## Negative-mode metabolites of lungs from obese db/db mice in room air

Lungs came from female db/db mice, which lack a functional leptin receptor and are obese and diabetic, 24 hours after a 3-hour room-air control exposure. Blood was flushed from the lungs with saline before freezing, and extracts were analysed by untargeted negative-mode liquid chromatography–mass spectrometry.

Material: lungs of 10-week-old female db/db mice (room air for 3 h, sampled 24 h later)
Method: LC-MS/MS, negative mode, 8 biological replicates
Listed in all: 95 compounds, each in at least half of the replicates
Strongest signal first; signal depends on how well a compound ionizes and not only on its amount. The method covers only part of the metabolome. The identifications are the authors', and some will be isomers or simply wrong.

Palmitic acid
Linoleic acid
Stearic acid
Palmitoleic acid
Arachidonic acid
FA 22:5
DHA
Myristic acid
FA 20:3
FA 18:3
FA 22:4
Inosine
FA 20:1
FA 20:2
13-HODE or 9-HODE
6-Keto-prostaglandin F1alpha
EPA
LPE P-16:0
LPE 16:0
Taurocholic acid
FA 17:1
FA 17:0
MG 18:2
Hypoxanthine
LPI 18:0
Hexose bisphosphate
Tauromuricholic acid
Mead acid
LPI 20:4
LPE 18:0
12-HEPE
FA 12:0
LPE 18:1
LPE 20:4
Uridine
Hippuric acid
FA 14:1
FA 19:1
Maltotetraose
15-Methylpalmitic acid or 2-Methylpalmitic acid
ADP-ribose
Prostaglandin E2
LPG 18:0
Nonadecanoic acid
LPI 16:0
FAD
Palmitoyl ethanolamide
Stearidonic acid
FA 22:2
2-Hydroxypalmitic acid
S-Lactoylglutathione
LPE 18:2
UDP-glucuronic acid
S-Adenosylhomocysteine
Histidine
Pyroglutamic acid
Adenylosuccinic acid
Taurochenodeoxycholic acid
Prostaglandin E1
Uric acid
LPI 18:1
N-Acetylmethionine
17-Methylstearic acid
Maltopentaose
Tauroursodeoxycholic acid
2-Hydroxystearic acid
3'-AMP
CoA
FA 10:0
Dephospho-CoA
Taurodeoxycholic acid
Indoxyl sulfate
GDP-fucose
Acetyl-CoA
2'-AMP
Cholic acid
Phenol sulfate
N-Acetylalanine
FA 6:0
Pseudouridine
Prostaglandin A2
Phosphopantetheine
Equol sulfate
Xanthosine
5-Methyltetrahydrofolic acid
3'-GMP
Anserine
cAMP
N-Acetylthreonine
3-(4-Hydroxyphenyl)lactic acid
Hexadecanedioic acid
Catechol sulfate
Tetradecanedioic acid
Taurohyocholic acid
FMN

Free fatty acids dominate the top, which partly reflects how readily they ionize in this mode. Palmitoleic acid is the fourth-ranked fatty acid, behind only palmitic, linoleic and stearic acids; it is made by stearoyl-CoA desaturase during fat synthesis.